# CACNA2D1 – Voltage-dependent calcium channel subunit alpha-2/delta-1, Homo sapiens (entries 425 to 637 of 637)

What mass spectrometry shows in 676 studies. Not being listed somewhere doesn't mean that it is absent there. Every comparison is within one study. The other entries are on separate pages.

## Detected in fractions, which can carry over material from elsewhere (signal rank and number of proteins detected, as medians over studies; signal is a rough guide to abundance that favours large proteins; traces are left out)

- ARPE-19 cells, early endosomes | rank 590 of 2600 (1 study)
- A549 cells, late endosomes (Homo sapiens with Influenza A virus) | rank 1000 of 7200 (1 study)
- brain, sarkosyl-insoluble fraction | rank 660 of 2500 (1 study)
- trophectoderm stem cells, nanovesicles | rank 600 of 2100 (1 study)
- retina, lysis buffer extract | rank 890 of 4400 (1 study)
- myoblasts, membranes | rank 760 of 3000 (1 study)
- rhabdomyosarcoma cells, membranes | rank 940 of 4500 (1 study)
- SK-N-AS cells, plasma membrane | rank 960 of 4400 (1 study)
- iPSC-derived motor neurons, synaptosomes | rank 860 of 3300 (1 study)
- IMR-5 cells, plasma membrane | rank 1000 of 4500 (1 study)
- ascites, extracellular vesicles | rank 860 of 2900 (1 study)
- pancreatic cancer cell lines, cell surface | rank 960 of 3600 (1 study)
- fibroblasts, nucleus | rank 1400 of 6600 (1 study)
- fibroblasts, nucleus (Homo sapiens with Murine respirovirus) | rank 1400 of 6600 (1 study)
- HEK293 cells, mitochondria | rank 1500 of 7000 (2 studies, 1100 to 2000)
- cerebral cortex, microvessels | rank 1400 of 6100 (1 study)
- HEK293 cells, chromatin | rank 1300 of 4500 (1 study)
- engineered vascular tissue, ECM-enriched extract (guanidine) | rank 1800 of 7800 (1 study)

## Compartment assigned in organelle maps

- plasma membrane | U2OS cells, MRC-5 cells, fibroblasts, HFFF2 cells, HEK293 cells, SGBS preadipocytes, A549 cells

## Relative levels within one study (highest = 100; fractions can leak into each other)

- autonomic ganglia cancer cell lines 100, bone cancer cell lines 94, soft tissue cancer cell lines 65, kidney cancer cell lines 41, down to haematopoietic and lymphoid cancer cell lines 8
- MDA-MB-157 cells 100, HCC1143 cells 54, SUM149PT cells 33, HCC38 cells 28, down to MCF7 cells 13
- BT-549 cells 100, MDA-MB-231 cells 89, SUM185PE cells 42, HCC2157 cells 40, down to MDA-MB-468 cells 28
- hepatic stellate cells 100, liver sinusoidal endothelial cells 6
- foreskin fibroblasts 100, induced pluripotent stem cells 36, embryoid bodies 22
- foreskin fibroblasts 100, embryonic stem cells 56, embryoid bodies 47
- EBV B lymphoblastoid cells cell surface 100, REH cells cell surface 2, SEM cells cell surface 1, RS4;11 cells cell surface 1, down to BEL-1 cells cell surface 1
- MM1 cells 100, Mono-Mac-6 cells 67, KG-1 cells 53, THP-1 cells 42, down to SD-1 cells 24
- TT cells 100, COR-L24 cells 25, SU.86.86 cells 10, KYSE-270 cells 7
- spinal cord 100, subplate 49, cerebellar white matter 48, cerebellar cortex 36, down to striatum 15
- fractions of trophectoderm stem cells: extracellular vesicles 100, nanovesicles 9, whole 4
- SK-N-AS cells 100, HEK293T cells 44, Jurkat cells 18, CAL-33 cells 12
- RPE1 cells 100, U2OS cells 42, HEK293T cells 20, HCT116 cells 15
- GIN31 cells 100, astrocytes 66
- GIN31 cells membranes 100, astrocytes membranes 80, GIN28 cells membranes 40
- fractions of HEK293T cells: REEP5-positive ER membrane vesicles 100, microsomes 25, whole 11
- fractions of MDA-MB-231 cells: large extracellular vesicles 100, small extracellular vesicles 93, motile vesicles 67, blebbisomes 46

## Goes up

- human 1BR3-hTERT immortalized fibroblasts | 6 Gy irradiation (48 h) vs untreated, in PBRM1 knockout cells | 1.3x (n=2)
- human 22Rv1 prostate cancer cells | long-term zinc treatment vs untreated | 26x (n=3)
- human 22Rv1 prostate cancer cells vs human RWPE-1 benign prostate epithelial cells | 22Rv1 prostate cancer cells vs benign RWPE-1 cells, both in MEM | quantified only in 22Rv1 (n=3)
- human A673 Ewing sarcoma cells with doxycycline-inducible EWSR1-FLI1 shRNA | doxycycline-induced EWSR1-FLI1 knockdown vs untreated | 1.6x (n=3)
- amniotic fluid supernatant from human fetal pregnancies | myelomeningocele vs healthy fetuses | 2.3x (n=18)
- blood plasma fractions of elderly patients after depletion of abundant proteins | activated platelet-rich plasma vs platelet-poor plasma | 2x (n=32)
- serum from human adults depleted of abundant proteins | 4 months after COVID-19 vs acute phase | 1.8x (n=16)
- human cerebral organoids derived from stem cells | day 43 vs day 0 of differentiation | 1.5x (n=4)
- human cerebral organoids derived from stem cells | day 70 vs day 0 of differentiation | 2x (n=4)
- human cerebral organoids derived from stem cells | day 120 vs day 0 of differentiation | 2x (n=4)
- primary human coronary artery endothelial cells cultured for 7 days | 1% O2 vs 20% O2 for 7 days | 1.7x (n=5)
- 10-week cortical organoids differentiated from human induced pluripotent stem cells vs human induced pluripotent stem cells (UCLiOO017-A-1 line) | cortical organoids (IDMA medium) vs undifferentiated iPSCs | 32x (n=3)
- 10-week cortical organoids differentiated from human induced pluripotent stem cells vs human induced pluripotent stem cells (UCLiOO017-A-1 line) | cortical organoids (BrainPhys medium) vs undifferentiated iPSCs | 22x (n=3)
- cultured human cells | FBL knockdown vs scrambled control, 96 h | 1.3x (n=3)
- human neocortex-derived neuroepithelial stem cell cultures | 30 days of differentiation vs undifferentiated stem cells | 1.7x (n=3)
- human neocortex-derived neuroepithelial stem cell cultures | 60 days of differentiation vs undifferentiated stem cells | 2.7x (n=3)
- human neocortex-derived neuroepithelial stem cell cultures | 90 days of differentiation vs undifferentiated stem cells | 3x (n=3)
- human neocortex-derived neuroepithelial stem cell cultures | 120 days of differentiation vs undifferentiated stem cells | 3x (n=2)
- human EW-1 Ewing sarcoma cells with doxycycline-inducible EWSR1-FLI1 shRNA | doxycycline-induced EWSR1-FLI1 knockdown vs untreated | 1.7x (n=3)
- human EW-3 Ewing sarcoma cells with doxycycline-inducible EWSR1-ERG shRNA | doxycycline-induced EWSR1-ERG knockdown vs untreated | 2.2x (n=3)
- human GSC456 glioblastoma stem cells | YRDC knockdown vs control knockdown, both in high threonine medium | 1.8x (n=4)
- left ventricular heart tissue of humans | Barth syndrome vs non-failing donors | 2.1x (n=13)
- left ventricular myocardium of adult women | non-peripartum cardiomyopathy vs healthy donors | 1.4x (n=4)
- human HEK293T cells | chronic heat stress 39 °C for 1 day vs 37 °C, wild type | 1.9x (n=3)
- human HEK293T cells | chronic heat stress 39 °C for 4 days vs 37 °C, wild type | 2x (n=3)
- human embryonic stem cell-derived skeletal muscle myotubes (GENEA016 line) differentiated in culture | testosterone, follistatin and myokine cocktail combined vs untreated | 1.6x (n=3)
- human embryonic stem cell-derived skeletal muscle myotubes (GENEA016 line) differentiated in culture | follistatin vs untreated | 1.8x (n=3)
- human Hs578T breast cancer cells | CD44 siRNA knockdown vs control | 1.3x (n=3)
- human HT-1080 cells | PSTK knockout vs wild type | 1.7x (n=5)
- human HT-1080 cells | PSTK knockout vs wild type, both treated with BSO | 1.6x (n=5)
- human hTERT RPE-1 retinal pigment epithelial cells | ionizing radiation-induced senescence vs proliferating cells | 5.9x (n=4)
- human IMR-32 neuroblastoma cells stably transduced with shRNA lentivirus | PHLDA1 silencing vs control shRNA | 2.1x (n=5)
- NP-40-insoluble fraction of human IMR90 lung fibroblasts | replicative senescent vs proliferative | 1.6x (n=4)
- NP-40-insoluble fraction of human IMR90 lung fibroblasts | replicative senescent vs proliferative, both ATP-supplemented | 1.7x (n=4)
- proliferative early-passage human IMR90 lung fibroblasts | serum starvation (0.01% FBS, 1 day) vs complete medium | 1.6x (n=3)
- human hiPSC-derived Ngn2-induced neurons vs human hiPSCs | Ngn2-induced neurons (18 days) vs hiPSCs | 13x (n=2)
- H9 human embryonic stem cells differentiating into induced neurons by NGN2 induction | day 2 vs day 0 of neuronal differentiation | 1.4x (n=2)
- H9 human embryonic stem cells differentiating into induced neurons by NGN2 induction | day 4 vs day 0 of neuronal differentiation | 3.4x (n=2)
- H9 human embryonic stem cells differentiating into induced neurons by NGN2 induction | day 6 vs day 0 of neuronal differentiation | 3.8x (n=2)
- H9 human embryonic stem cells differentiating into induced neurons by NGN2 induction | day 8 vs day 0 of neuronal differentiation | 3.7x (n=2); this study has 2 more such comparisons
- human iPSC-derived NGN2-induced glial-free excitatory neurons (igNeurons) differentiated from iPSCs | 9 days of differentiation vs undifferentiated iPSCs | 9.6x (n=3)
- human iPSC-derived NGN2-induced glial-free excitatory neurons (igNeurons) differentiated from iPSCs | day 40 neurons vs undifferentiated iPSCs | 9.2x (n=3)
- human iPSC-derived cells carrying doxycycline-inducible NGN2, cultured feeder-free | day 7 of neuronal induction vs undifferentiated iPSCs | 7.2x (n=3)
- human iPSC-derived cells carrying doxycycline-inducible NGN2, cultured feeder-free | day 14 of neuronal induction vs undifferentiated iPSCs | 7.8x (n=3)
- human iPSC-derived cardiomyocytes | day 60 vs day 5 of maturation, wild type | 12x (n=3)
- human iPSC-derived cardiomyocytes | day 60 vs day 5 of maturation, cTnC D65A mutant | 8.2x (n=3)
- human KOLF2.1J iPSCs differentiated into neurons in culture | day 3 of neuronal differentiation vs undifferentiated iPSCs | 3x (n=5)
- human KOLF2.1J iPSCs differentiated into neurons in culture | day 7 of neuronal differentiation vs undifferentiated iPSCs | 12x (n=5)
- human KOLF2.1J iPSCs differentiated into neurons in culture | day 10 of neuronal differentiation vs undifferentiated iPSCs | 11x (n=5)
- human KOLF2.1J iPSCs differentiated into neurons in culture | day 14 of neuronal differentiation vs undifferentiated iPSCs | 13x (n=5); this study has 2 more such comparisons
- human NGN3-inducible iPSC-derived neurons (NGN3m line) differentiated in culture | day 5 vs day 0 of doxycycline-induced NGN3 differentiation | 4.2x (n=3)
- human NGN3-inducible iPSC-derived neurons (NGN3m line) differentiated in culture | day 5 vs day 3 of doxycycline-induced NGN3 differentiation | 4x (n=3)
- human K029A melanoma cells | chronic BRAF-inhibitor resistant vs parental, both DMSO-treated | 4.3x (n=3)
- immortalized human KM155C25 skeletal muscle satellite cells | differentiation day 2 (48 h) vs proliferating myoblasts (day -1) | 1.4x (n=3)
- immortalized human KM155C25 skeletal muscle satellite cells | differentiation day 3 (72 h) vs proliferating myoblasts (day -1) | 1.7x (n=3)
- immortalized human KM155C25 skeletal muscle satellite cells | differentiation day 4 (96 h) vs proliferating myoblasts (day -1) | 1.9x (n=3)
- human LUHMES cells differentiated towards neurons in culture | day 15 of differentiation vs day 0, wild type | 11x (n=3)
- membrane proteins from human lung adenocarcinoma cell lines | CL1-5 cell line vs CL1-0 cell line | quantified only in CL1-5 (n=3)
- human MCF-7 breast cancer cells FACS-sorted from 3D spheroids | co-culture with neural progenitor cells vs spheroids alone | 2.2x (n=4)
- human MDA-MB-231 breast cancer cells | palbociclib (7 days) vs DMSO, in serum-containing medium | 1.8x (n=2)
- human MDA-MB-231 breast cancer cells | palbociclib (7 days) vs DMSO, serum-free medium for the last 24 h | 1.9x (n=3)
- human MO3.13 oligodendroglial cell line | PMA (96 h) vs untreated | 3.2x (n=3)
- human MO3.13 oligodendroglial cell line | PMA vs untreated | 2.2x (n=3)
- primary human myotubes differentiated in culture from skeletal muscle myoblasts in serum-free medium | day 10 vs day 1 of differentiation, without IGF1 | 2.1x (n=4)
- primary human myotubes differentiated in culture from skeletal muscle myoblasts in serum-free medium | day 10 vs day 1 of differentiation, with IGF1 | 3.2x (n=4)
- human NB1 neuroblastoma cells | ALKAL2 with lorlatinib vs ALKAL2 alone, 24 h | 1.5x (n=2)
- human NCI-H510 small cell lung cancer cells with doxycycline-inducible ONECUT2 | ONECUT2 induction with doxycycline vs uninduced | 3.3x (n=4)
- human PANC-1 pancreatic cancer cells | RMC-7977 (168 h) vs DMSO | 1.6x (n=3)
- human PaTu-8902 pancreatic cancer cells | 500 nM brequinar (7 days) vs DMSO | 1.4x (n=3)
- human RD-ES Ewing sarcoma cells with doxycycline-inducible EWSR1-FLI1 shRNA | doxycycline-induced EWSR1-FLI1 knockdown vs untreated | 1.5x (n=3)
- human ReNcell neural stem cells differentiated into neurons | day 8 vs day 0 of neuronal induction, 2D culture | 1.4x (n=2)
- human ReNcell neural stem cells differentiated into neurons | day 8 vs day 0 of neuronal induction, 3D culture | 1.6x (n=2)
- human ReNcell neural stem cells differentiated into neurons | day 18 vs day 0 of neuronal induction, 3D culture | 1.6x (n=2)
- primary human retinal endothelial cells | miR-143 mimic vs scrambled control miRNA | 1.8x (n=4)
- right ventricular myocardium of human hearts | HFrEF with right ventricular dysfunction vs non-failing donor hearts | 1.6x (n=10)
- human RPE1 cells arrested in G1 with palbociclib | palbociclib 6 days vs 2 days | 1.6x (n=3)
- in vitro differentiated human SGBS adipocytes | 10 µM TBBPA vs DMSO (8 days) | 1.5x (n=4)
- human SH-SY5Y neuroblastoma cells | retinoic acid (7 days) vs vehicle | 1.5x (n=3)
- human SH-SY5Y neuroblastoma cells | differentiated vs undifferentiated, wild type | 2.1x (n=3)
- human SH-SY5Y neuroblastoma cells | FT671 vs DMSO, undifferentiated | 1.6x (n=3)
- human SH-SY5Y neuroblastoma cells | retinoic acid in 10% FBS for 6 days vs undifferentiated | 2.1x (n=3)
- human SH-SY5Y neuroblastoma cells | retinoic acid then retinoic acid plus TPA in 10% FBS for 6 days vs undifferentiated | 2.7x (n=3)
- human SH-SY5Y neuroblastoma cells | retinoic acid in 3% FBS for 6 days vs undifferentiated | 2x (n=3)
- human SH-SY5Y neuroblastoma cells | retinoic acid then retinoic acid plus TPA in 3% FBS for 6 days vs undifferentiated | 3.1x (n=3)
- human SH-SY5Y neuroblastoma cells | differentiation for 10 days vs undifferentiated, wild type | 2.4x (n=3)
- full-thickness skin biopsies from leg wounds of healthy older adults | 2 days after wounding vs 1 day after wounding | 1.4x (n=14)
- intact dorsal forebrain-enriched telencephalic organoids grown from human H9 embryonic stem cells | day 90 vs day 60 | 1.6x (n=3)
- PMA-differentiated human THP-1 macrophages | MVA infection (12 h) vs mock-infected (12 h) | 1.6x (n=2)
- PMA-differentiated human THP-1 macrophages | MVA infection with cytosine arabinoside (12 h) vs mock-infected (12 h) | 1.4x (n=2)
- human U-2 OS osteosarcoma cells | CPSF6 knockdown vs non-silencing control, both at 39 °C | 1.6x (n=4)
- visceral abdominal adipose tissue of adults | severe obesity vs non-obese controls | 2x (n=16)
- human WaGa Merkel cell carcinoma cells | TA shRNA knockdown vs no knockdown, both with doxycycline for 9 days | 1.9x (n=3)
- human WaGa Merkel cell carcinoma cells | TA shRNA knockdown vs wild type (10 days) | 1.5x (n=3)
- human WI-38 fibroblast cells | aging vs control | 2.3x

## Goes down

- human A549-ACE2 cells | DZNep vs vehicle, SARS-CoV infected | quantified only in SARS-CoV vehicle (n=4)
- adrenal gland tissue from children | adrenocortical tumour vs normal adrenal tissue | 1.5x (n=32)
- extracellular vesicles isolated from human amniotic fluid | term vs second trimester gestation | 2.6x (n=6)
- high-abundance-protein-depleted serum from adult humans | COVID-19 patients vs healthy controls | 1.3x (n=7)
- cultured human bone marrow mesenchymal stem cells | ischemia vs 20% oxygen | 2.2x (n=3)
- surgically resected breast tissue from patients with triple-negative breast cancer | triple-negative breast tumor vs matched adjacent non-tumor tissue | 3.6x (n=9)
- human clear cell renal cell carcinoma (ccRCC) cell line cells | STBD1 siRNA knockdown vs control siRNA | 1.6x (n=3)
- cerebrospinal fluid from human donors | 0.1% blood spike-in vs no blood | 1.8x (n=4)
- colon tissue from colorectal cancer patients | colorectal cancer tumor vs adjacent normal tissue | 2.2x (n=45)
- embryoid bodies differentiated from human hi12 iPSCs vs human hi12 induced pluripotent stem cells | embryoid bodies vs iPSCs | 1.7x (n=3)
- microdissected parenchymal regions of pancreas from pancreatic ductal adenocarcinoma patients | neoplastic parenchyma vs histologically healthy acinar parenchyma | 3.5x (n=9)
- human HEK293 wild-type cells | hypoxia (1% O2, 1 week) vs normoxia (21% O2) | 1.5x (n=3)
- human HEK293T cells | MG132 vs DMSO in cysteine-free medium | 1.6x (n=4)
- human HEK293T cells | MLN4924 vs DMSO in cysteine-free medium | 1.8x (n=4)
- ionizing radiation-induced senescent human hTERT RPE-1 cells | PRDX6 siRNA vs non-targeting siRNA, in senescent cells | 3.7x (n=8)
- induced hepatocytes differentiated from human iPSCs in culture vs human induced pluripotent stem cells | induced hepatocytes vs iPSCs, both control | quantified only in iPSC control (n=5)
- human induced pluripotent stem cells 201B7 vs human dermal fibroblasts HDF1388 in culture | iPSC 201B7 vs parental dermal fibroblasts | 27x (n=3)
- human induced pluripotent stem cells differentiated into keratinocytes in culture | day 17 of differentiation vs day 0 | 3.1x (n=5)
- human Ff-I01 iPSCs differentiated into hepatocyte-like cells in 2D culture | day 7 of differentiation vs day 0 iPSCs | 1.3x (n=3)
- human Ff-I01 iPSCs differentiated into hepatocyte-like cells in 2D culture | day 9 of differentiation vs day 0 iPSCs | 1.7x (n=3)
- human Ff-I01 iPSCs differentiated into hepatocyte-like cells in 2D culture | day 11 of differentiation vs day 0 iPSCs | 1.8x (n=3)
- human Ff-I01 iPSCs differentiated into hepatocyte-like cells in 2D culture | day 13 of differentiation vs day 0 iPSCs | 1.7x (n=3)
- human Ff-I01 iPSCs differentiated into hepatocyte-like cells in 2D culture | day 21 of differentiation vs day 0 iPSCs | 3.6x (n=3)
- fresh-frozen tumour tissue from patients with liver or bile duct cancers | hepatocellular carcinoma vs intrahepatic cholangiocarcinoma on normal liver | 2.5x (n=6)
- monocyte-derived myeloid cells from healthy human blood donors vs monocytes from healthy human blood donors | M1 macrophages vs monocytes | quantified only in Monocytes (n=3)
- serum-free culture medium of human MDA-MB-231 breast cancer cells | palbociclib (7 days) vs DMSO | 1.5x (n=3)
- human NB1 neuroblastoma cells | ALKAL2 (24 h) vs untreated | 1.3x (n=2)
- neurons differentiated from human pluripotent stem cells | fragile X syndrome vs control | 2.6x (n=4)
- human induced pluripotent stem cell-derived retinal pigment epithelium monolayers | 12 h after enzymatic dissociation vs undissociated monolayer | 1.3x (n=3)
- human RPE1 cells | RAB18 knockout vs wild type | 2.8x (n=3)
- human RPE1 cells | TBC1D20 knockout vs wild type | 1.8x (n=3)
- human RPE1 cells arrested in G1 with palbociclib | palbociclib alone (enlarged) vs palbociclib plus Torin1 for 6 days | 1.7x (n=3)
- human RPE1 cells arrested in G1 with palbociclib | enlarged cells vs contact-inhibited cells, both in palbociclib for 6 days | 1.5x (n=3)
- in vitro differentiated human SGBS adipocytes | 10 µM TBBPS vs DMSO (4 days) | 1.5x (n=4)
- in vitro differentiated human SGBS adipocytes | rosiglitazone vs DMSO (8 days) | 1.6x (n=3)
- in vitro differentiated human SGBS adipocytes | 10 µM TBBPS vs DMSO (8 days) | 1.7x (n=4)
- human pluripotent stem cells differentiating into cerebral organoids | 4 days vs 0 min of differentiation | 2.4x (n=4)
- human pluripotent stem cells differentiating into cerebral organoids | 8 days vs 0 min of differentiation | 2.1x (n=4)
- human SW620 colorectal adenocarcinoma cells vs human SW480 colorectal adenocarcinoma cells | SW620 vs SW480 cells | 1.8x (n=3)
- human U-2 OS osteosarcoma cells | 32 °C vs 37 °C in non-silencing control cells | 1.8x (n=4)
- human U-2 OS osteosarcoma cells | 32 °C vs 37 °C in CPSF6 knockdown cells | 1.6x (n=4)
- urine of people in living kidney transplantation | recipients 4 weeks after transplantation vs donors before transplantation | 1.8x (n=23)
- urine of people in living kidney transplantation | recipients 1 year after transplantation vs donors before transplantation | 1.7x (n=4)
- laser-microdissected formalin-fixed post-mortem human brain tissue | MS chronic inactive lesion vs control white matter | 6.2x (n=3)

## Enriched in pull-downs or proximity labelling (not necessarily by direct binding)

- anti-HA pull-downs from human A549 cells constitutively expressing HA-tagged proteins | HA-calnexin pull-down vs HA tag alone, mock-infected | quantified only in CNX mock (n=4)
- extracellular vesicles from primary human adipose-derived stem/stromal cells cultured in serum-free medium vs conditioned medium of primary human adipose-derived stem/stromal cells cultured in serum-free medium | extracellular vesicles vs conditioned medium | quantified only in ASC vesicles (n=3)
- surface-biotinylated proteins from immortalized human astrocyte cell line | biotin-labelled surface pull-down vs no-biotin control | quantified only in Astro biotin (n=3)
- streptavidin pull-downs of surface proximity-biotinylated proteins from human BLM melanoma cells | anti-PD-L1 proximity biotinylation pull-down vs IgG1 isotype control | 3.5x (n=3)
- extracellular vesicles from primary human dermal fibroblasts cultured in serum-free medium vs conditioned medium of primary human dermal fibroblasts cultured in serum-free medium | extracellular vesicles vs conditioned medium | quantified only in DF vesicles (n=3)
- anti-HA pull-downs from human HEK293 cells | wild-type HA-N-MYC pull-down vs control pull-down | 2.6x (n=2)
- anti-HA pull-downs from human HEK293 cells | P44L HA-N-MYC pull-down vs control pull-down | 2.5x (n=2)
- anti-AAK1 immunoprecipitates from human hTERT RPE1 cells | anti-AAK1 IP from wild-type vs AAK1 knockout cells | 7.6x (n=4)
- streptavidin pull-downs from patient-derived glioblastoma culture U3047MG | endocytosed biotinylated capture vs control capture, hypoxia | 5.1x (n=3)
- surface-biotinylated proteins from human U-87 MG glioblastoma cells | biotin-labelled surface pull-down vs no-biotin control | quantified only in U87 biotin (n=3)
- streptavidin pull-downs from human U87MG glioma cells | surface-biotinylated capture vs control capture, normoxia | quantified only in Surface normoxia (n=3)
- streptavidin pull-downs from human U87MG glioma cells | surface-biotinylated capture vs control capture, hypoxia | quantified only in Surface hypoxia (n=3)

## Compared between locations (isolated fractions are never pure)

- Homo sapiens extracellular vesicles | adipocyte-fraction EVs vs stromal vascular fraction EVs | 27x higher (n=11)
- Homo sapiens | primary adipocytes vs stromal vascular fraction | 1.7x higher (n=7)
- guanidine-HCl extracts of thoracic aortic aneurysm tissue from patients | heparin cation exchange peak vs protein extract | 8.4x lower (n=4)
- extracellular vesicles isolated by density gradient from postmortem brain tissue of individuals with Alzheimer's disease | density fraction 4 (endo-lysosomal-enriched EVs) vs fraction 1 (plasma membrane-enriched EVs) | 3.4x lower (n=8)
- extracellular vesicles isolated by density gradient from postmortem brain tissue of individuals with Alzheimer's disease | density fraction 8 vs fraction 1 | 3.1x lower (n=5)
- Homo sapiens | cancer-associated fibroblasts vs cancer cell lines | 7.5x higher (n=3)
- Homo sapiens cardiac progenitor cells extracellular vesicles | P1 subpopulation vs unfractionated bulk sEVs | 2.7x higher (n=4)
- Homo sapiens cardiac progenitor cells extracellular vesicles | P2 subpopulation vs unfractionated bulk sEVs | 1.6x higher (n=4)
- small extracellular vesicles from human cardiac progenitor cell cultures, SEC-separated | P1 vs P2 subpopulation | 1.8x higher (n=4)
- small extracellular vesicles from human cardiac progenitor cell cultures, SEC-separated | P3 vs P2 subpopulation | 1.9x lower (n=4)
- cortical brain tissue of healthy adult humans | isolated cerebral vessels vs bulk cortical tissue | 2.3x lower (n=4)
- Homo sapiens | fibroblasts vs iPSCs | 2.8x higher (n=3)
- Homo sapiens | foreskin fibroblasts vs H9 embryonic stem cells | 1.3x higher (n=3)
- Homo sapiens | foreskin fibroblasts vs HS980 embryonic stem cells | 1.8x higher (n=3)
- Homo sapiens foreskin fibroblasts | nuclear vs cytoplasmic fraction, mock-infected | 22x higher (n=3)
- Homo sapiens | immortalized HCMEC/D3 cells vs primary HBMVEC | 6.8x lower (n=3)
- Homo sapiens HEK293F cells | nuclear fraction vs cytoplasmic fraction | 3.1x higher (n=4)
- Homo sapiens | hepatic stellate cells vs hepatocytes | quantified only in Stellate cells (n=3)
- Homo sapiens iPSC-derived cortical neurons | neurites vs somata, wild-type ZNF804A | 1.8x higher (n=5)
- laser-microdissected formalin-fixed paraffin-embedded lung sections from people with idiopathic pulmonary fibrosis | blood vessels vs alveoli | 4.8x higher (n=3)
- serum-free conditioned medium of human MRC5 lung fibroblasts | extracellular vesicle fraction vs soluble factor fraction | 3.9x higher (n=5)
- Homo sapiens | islets vs exocrine tissue, non-pregnant | 3.6x higher (n=6)
- Homo sapiens | PC3 vs 22RV1 cells, both vehicle controls in full medium | quantified only in 22RV1 control (n=2)
- Homo sapiens cell surface | RS4;11 B-ALL cells vs EBV B lymphoblastoid cells | 730x lower (n=3)
- formalin-fixed paraffin-embedded mid-gestation human fetal brain tissue (14-16 gestational weeks) | spinal cord vs cerebral cortex | 2.6x higher (n=6)
- Homo sapiens trophectoderm stem cells | extracellular vesicles vs whole cell lysate | 25x higher (n=6)
- Homo sapiens | whole adipose tissue vs stromal vascular fraction | 1.7x higher (n=7)